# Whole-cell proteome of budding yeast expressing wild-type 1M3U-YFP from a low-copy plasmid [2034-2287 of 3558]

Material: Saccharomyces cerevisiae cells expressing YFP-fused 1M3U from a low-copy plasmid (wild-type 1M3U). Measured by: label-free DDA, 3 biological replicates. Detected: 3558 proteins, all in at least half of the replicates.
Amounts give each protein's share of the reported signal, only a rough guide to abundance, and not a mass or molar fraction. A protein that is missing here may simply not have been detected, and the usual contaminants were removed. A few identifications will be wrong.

DRS2 (Phospholipid-transporting ATPase DRS2): 54 ppm; TMT1 (Trans-aconitate 3-methyltransferase): 54 ppm; TCO89 (Target of rapamycin complex 1 subunit TCO89): 54 ppm; IGO2 (mRNA stability protein IGO2): 53 ppm; AVT1 (Vacuolar amino acid transporter 1): 53 ppm; RNT1 (Ribonuclease 3): 53 ppm; PPN1 (Endopolyphosphatase): 53 ppm; STB3 (Protein STB3): 53 ppm; BEM1 (Bud emergence protein 1): 53 ppm; ABZ1 (Aminodeoxychorismate synthase): 53 ppm; REX2 (Oligoribonuclease, mitochondrial): 53 ppm; RXT2 (Transcriptional regulatory protein RXT2): 53 ppm; MRP4 (Small ribosomal subunit protein uS2m): 53 ppm; MRPL28 (Large ribosomal subunit protein mL40): 53 ppm; PRC1 (Carboxypeptidase Y): 53 ppm; YCG1 (Condensin complex subunit 3): 53 ppm; BIO2 (Biotin synthase, mitochondrial): 53 ppm; DNF1 (Phospholipid-transporting ATPase DNF1): 53 ppm; RSM24 (Small ribosomal subunit protein mS35): 53 ppm; CLP1 (mRNA cleavage and polyadenylation factor CLP1): 53 ppm; ALG5 (Dolichyl-phosphate beta-glucosyltransferase): 53 ppm; RIM11 (Serine/threonine-protein kinase RIM11/MSD1): 53 ppm; PAM18 (Mitochondrial import inner membrane translocase subunit TIM14): 53 ppm.
THI80 (Thiamine pyrophosphokinase): 53 ppm; PIB2 (Glutamine sensor PIB2): 53 ppm; VID30 (GID complex subunit 1): 53 ppm; PBN1 (Protein PBN1): 53 ppm; CDC36 (General negative regulator of transcription subunit 2): 52 ppm; ATP14 (ATP synthase subunit H, mitochondrial): 52 ppm; COQ8 (Atypical kinase COQ8, mitochondrial): 52 ppm; GPN2 (GPN-loop GTPase 2): 52 ppm; UTP21 (U3 small nucleolar RNA-associated protein 21): 52 ppm; MDV1 (Mitochondrial division protein 1): 52 ppm; NUP100 (Nucleoporin NUP100/NSP100): 52 ppm; SBE22 (Protein SBE22): 52 ppm; PIH1 (Protein interacting with Hsp90 1): 52 ppm; LEM3 (Phospholipid-transporting ATPase accessory subunit LEM3): 52 ppm; GAL83 (SNF1 protein kinase subunit beta-3): 52 ppm; RTT107 (Regulator of Ty1 transposition protein 107): 52 ppm; ATP12 (Protein ATP12, mitochondrial): 52 ppm; PSY4 (Serine/threonine-protein phosphatase 4 regulatory subunit 2): 52 ppm; TFC1 (Transcription factor tau 95 kDa subunit): 52 ppm; MRPS28 (Small ribosomal subunit protein uS15m): 52 ppm; TIM10 (Mitochondrial import inner membrane translocase subunit TIM10): 52 ppm; RPB10 (DNA-directed RNA polymerases I, II, and III subunit RPABC5): 52 ppm; LAG2 (Cullin-associated NEDD8-dissociated protein 1 homolog): 52 ppm.
CDC1 (Cell division control protein 1): 52 ppm; BCK1 (Serine/threonine-protein kinase BCK1/SLK1/SSP31): 52 ppm; SEG2 (Eisosome protein SEG2): 51 ppm; ORC5 (Origin recognition complex subunit 5): 51 ppm; WHI4 (Protein WHI4): 51 ppm; IRR1 (Cohesin subunit SCC3): 51 ppm; PSK1 (Serine/threonine-protein kinase PSK1): 51 ppm; YET3 (Endoplasmic reticulum transmembrane protein 3): 51 ppm; SED5 (Integral membrane protein SED5): 51 ppm; UBC7 (Ubiquitin-conjugating enzyme E2 7): 51 ppm; ASK10 (Activator of SKN7 protein 10): 51 ppm; TOM7 (Mitochondrial import receptor subunit TOM7): 51 ppm; HAL5 (Serine/threonine-protein kinase HAL5): 51 ppm; NNR1 (NAD(P)H-hydrate epimerase): 51 ppm; YLR225C (Uncharacterized SVF1-like protein YLR225C): 51 ppm; SSO1 (Protein SSO1): 51 ppm; TAF1 (Transcription initiation factor TFIID subunit 1): 51 ppm; GND2 (6-phosphogluconate dehydrogenase, decarboxylating 2): 51 ppm; BUD17 (Putative pyridoxal kinase BUD17): 51 ppm; NUP53 (Nucleoporin NUP53): 51 ppm; IOC2 (ISWI one complex protein 2): 51 ppm; MRPL11 (Large ribosomal subunit protein uL10m): 51 ppm; XKS1 (Xylulose kinase): 51 ppm.
COG1 (Conserved oligomeric Golgi complex subunit 1): 51 ppm; MRPL8 (Large ribosomal subunit protein bL17m): 51 ppm; KSP1 (Serine/threonine-protein kinase KSP1): 51 ppm; SPT7 (SAGA complex subunit SPT7): 51 ppm; AIM10 (Probable proline--tRNA ligase, mitochondrial): 51 ppm; FET5 (Iron transport multicopper oxidase FET5): 51 ppm; FAP7 (Adenylate kinase isoenzyme 6 homolog FAP7): 51 ppm; ALG12 (Dol-P-Man:Man(7)GlcNAc(2)-PP-Dol alpha-1,6-mannosyltransferase): 51 ppm; VAR1 (Small ribosomal subunit protein uS3m): 50 ppm; FMP27 (Protein FMP27, mitochondrial): 50 ppm; UGA2 (Succinate-semialdehyde dehydrogenase [NADP(+)]): 50 ppm; SKI8 (Antiviral protein SKI8): 50 ppm; GAL11 (Mediator of RNA polymerase II transcription subunit 15): 50 ppm; PGD1 (Mediator of RNA polymerase II transcription subunit 3): 50 ppm; SNX4 (Sorting nexin-4): 50 ppm; JSN1 (Protein JSN1): 50 ppm; BDF1 (Bromodomain-containing factor 1): 50 ppm; FMC1 (ATP synthase assembly factor FMC1, mitochondrial): 50 ppm; COQ1 (Hexaprenyl pyrophosphate synthase, mitochondrial): 50 ppm; SYO1 (Synchronized import protein 1): 50 ppm; YBR137W (UPF0303 protein YBR137W): 50 ppm; PEX25 (Peroxisomal membrane protein PEX25): 50 ppm; MSR1 (Arginine--tRNA ligase, mitochondrial): 50 ppm.
ECM25 (Protein ECM25): 50 ppm; APL1 (AP-2 complex subunit beta): 50 ppm; OTU1 (Ubiquitin thioesterase OTU1): 50 ppm; OSW7 (Outer spore wall protein 7): 50 ppm; TBF1 (Protein TBF1): 50 ppm; PPH3 (Serine/threonine-protein phosphatase 4 catalytic subunit): 50 ppm; IML1 (Vacuolar membrane-associated protein IML1): 50 ppm; EAF3 (Chromatin modification-related protein EAF3): 49 ppm; YHR045W (Putative uncharacterized protein YHR045W): 49 ppm; RPC25 (DNA-directed RNA polymerase III subunit RPC8): 49 ppm; RRP40 (Exosome complex component RRP40): 49 ppm; FIP1 (Pre-mRNA polyadenylation factor FIP1): 49 ppm; HSU1 (Homocysteine/cysteine synthase): 49 ppm; PTI1 (Protein PTI1): 49 ppm; GCD10 (tRNA (adenine(58)-N(1))-methyltransferase non-catalytic subunit TRM6): 49 ppm; BUD4 (Bud site selection protein 4): 49 ppm; MRPL35 (Large ribosomal subunit protein mL38): 49 ppm; MDR1 (GTPase-activating protein GYP2): 49 ppm; SDT1 (Suppressor of disruption of TFIIS): 49 ppm; TFB1 (General transcription and DNA repair factor IIH subunit TFB1): 49 ppm; UBP10 (Ubiquitin carboxyl-terminal hydrolase 10): 49 ppm; CFT1 (Protein CFT1): 49 ppm; RTT10 (tRNA (34-2'-O)-methyltransferase regulator RTT10): 49 ppm.
SSA3 (Heat shock protein SSA3): 49 ppm; DAP1 (Damage response protein 1): 49 ppm; RSM19 (Small ribosomal subunit protein uS19m): 49 ppm; PDC2 (Protein PDC2): 48 ppm; ATP18 (ATP synthase subunit J, mitochondrial): 48 ppm; SIF2 (SIR4-interacting protein SIF2): 48 ppm; YLR118C (Acyl-protein thioesterase 1): 48 ppm; GGA1 (ADP-ribosylation factor-binding protein GGA1): 48 ppm; LSM5 (LSM complex subunit LSM5): 48 ppm; NRP1 (Putative RNA-binding protein involved in heterochromatin assembly): 48 ppm; CAF130 (Protein CAF130): 48 ppm; MAM3 (Protein MAM3): 48 ppm; PSP1 (Protein PSP1): 48 ppm; FET3 (Iron transport multicopper oxidase FET3): 48 ppm; RPP1 (Ribonuclease P/MRP protein subunit RPP1): 48 ppm; UTP11 (U3 small nucleolar RNA-associated protein 11): 48 ppm; RLF2 (Chromatin assembly factor 1 subunit A): 48 ppm; NMD2 (Nonsense-mediated mRNA decay protein 2): 48 ppm; NGL2 (RNA exonuclease NGL2): 48 ppm; UBX2 (UBX domain-containing protein 2): 48 ppm; MED1 (Mediator of RNA polymerase II transcription subunit 1): 48 ppm; CUZ1 (CDC48-associated ubiquitin-like/zinc finger protein 1): 48 ppm; RRF1 (Ribosome-recycling factor, mitochondrial): 48 ppm.
SUA7 (Transcription initiation factor IIB): 48 ppm; NGR1 (Negative growth regulatory protein NGR1): 48 ppm; PRP5 (Pre-mRNA-processing ATP-dependent RNA helicase PRP5): 48 ppm; MAK16 (Protein MAK16): 47 ppm; REI1 (Cytoplasmic 60S subunit biogenesis factor REI1): 47 ppm; SAM50 (Sorting assembly machinery 50 kDa subunit): 47 ppm; NUF2 (Kinetochore protein NUF2): 47 ppm; IGO1 (mRNA stability protein IGO1): 47 ppm; SNX3 (Sorting nexin-3): 47 ppm; MED11 (Mediator of RNA polymerase II transcription subunit 11): 47 ppm; SRB7 (Mediator of RNA polymerase II transcription subunit 21): 47 ppm; EMP70 (Transmembrane 9 superfamily member 1): 47 ppm; YBL028C (UPF0642 protein YBL028C): 47 ppm; FOL3 (Dihydrofolate synthetase): 47 ppm; DEG1 (tRNA pseudouridine(38/39) synthase): 47 ppm; YET1 (Endoplasmic reticulum transmembrane protein 1): 47 ppm; VOA1 (V0 assembly protein 1): 46 ppm; POS5 (NADH kinase POS5, mitochondrial): 46 ppm; SRN2 (Protein SRN2): 46 ppm; UTP30 (Ribosome biogenesis protein UTP30): 46 ppm; MSN4 (Zinc finger protein MSN4): 46 ppm; TDA1 (Serine/threonine-protein kinase TDA1): 46 ppm; ICP55 (Intermediate cleaving peptidase 55): 46 ppm.
NAM9 (Small ribosomal subunit protein uS4m): 46 ppm; PAM17 (Presequence translocated-associated motor subunit PAM17, mitochondrial): 46 ppm; BET1 (Protein transport protein BET1): 46 ppm; NTA1 (Protein N-terminal amidase): 46 ppm; ECM14 (Inactive metallocarboxypeptidase ECM14): 46 ppm; YCS4 (Condensin complex subunit 1): 46 ppm; IES1 (Ino eighty subunit 1): 46 ppm; SRC1 (Inner nuclear membrane protein SRC1): 46 ppm; MRPS17 (Small ribosomal subunit protein uS17m): 46 ppm; MPM1 (Mitochondrial peculiar membrane protein 1): 46 ppm; LYS20 (Homocitrate synthase, cytosolic isozyme): 45 ppm; CCL1 (Cyclin CCL1): 45 ppm; THP2 (THO complex subunit THP2): 45 ppm; TAF2 (Transcription initiation factor TFIID subunit 2): 45 ppm; TSA2 (Peroxiredoxin TSA2): 45 ppm; FUS3 (Mitogen-activated protein kinase FUS3): 45 ppm; YNL193W (Uncharacterized protein YNL193W): 45 ppm; NPR1 (Nitrogen permease reactivator protein): 45 ppm; GPT2 (Glycerol-3-phosphate O-acyltransferase 2): 45 ppm; FMP40 (Protein adenylyltransferase SelO, mitochondrial): 45 ppm; DOS2 (Protein DOS2): 45 ppm; RIM20 (pH-response regulator protein palA/RIM20): 45 ppm; ALG13 (UDP-N-acetylglucosamine transferase subunit ALG13): 45 ppm.
RAD52 (DNA repair and recombination protein RAD52): 45 ppm; POF1 (Nicotinamide mononucleotide adenylyltransferase): 45 ppm; YMR310C (Putative methyltransferase YMR310C): 45 ppm; DCC1 (Sister chromatid cohesion protein DCC1): 45 ppm; IES3 (Ino eighty subunit 3): 45 ppm; RPF1 (Ribosome production factor 1): 45 ppm; AIM29 (Altered inheritance rate of mitochondria protein 29): 45 ppm; VPS45 (Vacuolar protein sorting-associated protein 45): 45 ppm; NBP2 (NAP1-binding protein 2): 45 ppm; TFC4 (Transcription factor tau 131 kDa subunit): 45 ppm; VPS9 (Vacuolar protein sorting-associated protein 9): 45 ppm; ABZ2 (Aminodeoxychorismate lyase): 44 ppm; RAD2 (DNA repair protein RAD2): 44 ppm; PDC5 (Pyruvate decarboxylase isozyme 2): 44 ppm; SWI1 (SWI/SNF chromatin-remodeling complex subunit SWI1): 44 ppm; YLR345W (Putative 6-phosphofructo-2-kinase/fructose-2,6-bisphosphatase YLR345W): 44 ppm; TAF10 (SAGA complex/transcription factor TFIID complex subunit TAF10): 44 ppm; MCD4 (GPI ethanolamine phosphate transferase 1): 44 ppm; YCR043C (Uncharacterized protein YCR043C): 44 ppm; MIX17 (Mitochondrial intermembrane space cysteine motif-containing protein MIX17): 44 ppm; FCF2 (rRNA-processing protein FCF2): 44 ppm; SMB1 (Small nuclear ribonucleoprotein-associated protein B): 44 ppm; KOG1 (Target of rapamycin complex 1 subunit KOG1): 44 ppm.
GAS3 (Probable 1,3-beta-glucanosyltransferase GAS3): 44 ppm; YNL040W (Putative alanyl-tRNA editing protein alaX): 44 ppm; RSM27 (Small ribosomal subunit protein mS33): 44 ppm; POP2 (Poly(A) ribonuclease POP2): 44 ppm; TOA1 (Transcription initiation factor IIA large subunit): 44 ppm; GRX3 (Monothiol glutaredoxin-3): 44 ppm; SPC98 (Spindle pole body component SPC98): 44 ppm; ENT4 (Epsin-4): 44 ppm; IMO32 (Probable alcohol acetyltransferase): 44 ppm; IOC3 (ISWI one complex protein 3): 44 ppm; MRP13 (Small ribosomal subunit protein mS27): 44 ppm; NRK1 (Nicotinamide riboside kinase): 44 ppm; SDS3 (Transcriptional regulatory protein SDS3): 44 ppm; SIP5 (Protein SIP5): 44 ppm; ISC1 (Inositol phosphosphingolipids phospholipase C): 44 ppm; ALG1 (Chitobiosyldiphosphodolichol beta-mannosyltransferase): 43 ppm; SKG1 (Suppressor of lethality of KEX2 GAS1 double null mutant protein 1): 43 ppm; HSF1 (Heat shock transcription factor): 43 ppm; COX9 (Cytochrome c oxidase subunit 9, mitochondrial): 43 ppm; YLR419W (Putative ATP-dependent RNA helicase YLR419W): 43 ppm; SOL1 (6-phosphogluconolactonase-like protein 1): 43 ppm; IRA1 (Inhibitory regulator protein IRA1): 43 ppm; LDB7 (Chromatin structure-remodeling complex protein RSC14): 43 ppm.
IXR1 (Intrastrand cross-link recognition protein): 43 ppm; NIP100 (Protein NIP100): 43 ppm; OXA1 (Mitochondrial inner membrane protein OXA1): 43 ppm; YCH1 (CDC25-like phosphatase YCH1): 43 ppm; SLM1 (Phosphatidylinositol 4,5-bisphosphate-binding protein SLM1): 43 ppm; TUB4 (Tubulin gamma chain): 43 ppm; FMP10 (Uncharacterized mitochondrial membrane protein FMP10): 43 ppm; ERG3 (Delta(7)-sterol 5(6)-desaturase ERG3): 43 ppm; INO1 (Inositol-3-phosphate synthase): 43 ppm; MLF3 (Protein MLF3): 43 ppm; RPB9 (DNA-directed RNA polymerase II subunit RPB9): 42 ppm; NUP1 (Nucleoporin NUP1): 42 ppm; SKI6 (Exosome complex component SKI6): 42 ppm; PEA2 (Protein PEA2): 42 ppm; SEA4 (SEH-associated protein 4): 42 ppm; ADA2 (SAGA complex subunit ADA2): 42 ppm; GPA2 (Guanine nucleotide-binding protein alpha-2 subunit): 42 ppm; RTN2 (Reticulon-like protein 2): 42 ppm; RPL22B (Large ribosomal subunit protein eL22B): 42 ppm; HDA2 (HDA1 complex subunit 2): 42 ppm; DCS2 (Inactive diphosphatase DCS2): 42 ppm; CDC123 (Translation initiation factor eIF2 assembly protein): 42 ppm; MRPS18 (Small ribosomal subunit protein uS11m): 42 ppm.
TSC13 (Very-long-chain enoyl-CoA reductase): 42 ppm.